## Bifunctional NAD(P)H-hydrate repair enzyme Nnr (nnr), Helicobacter pylori [Q9ZJM4]

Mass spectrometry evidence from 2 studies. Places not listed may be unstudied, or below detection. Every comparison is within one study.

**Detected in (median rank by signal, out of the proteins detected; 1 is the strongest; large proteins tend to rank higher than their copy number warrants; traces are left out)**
* cultured cells [rank 1200 of 1900 (2 studies, 690 to 1700)]

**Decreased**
* shaving supernatant of live Helicobacter pylori strain J99 cells; trypsin shaving vs no trypsin, 10 min, unfixed cells: 2.2× (n=4)
* shaving supernatant of live Helicobacter pylori strain J99 cells; trypsin shaving vs no trypsin, 20 min, unfixed cells: 2.9× (n=4)
* shaving supernatant of live Helicobacter pylori strain J99 cells; trypsin shaving vs no trypsin, 30 min, unfixed cells: 3.5× (n=4)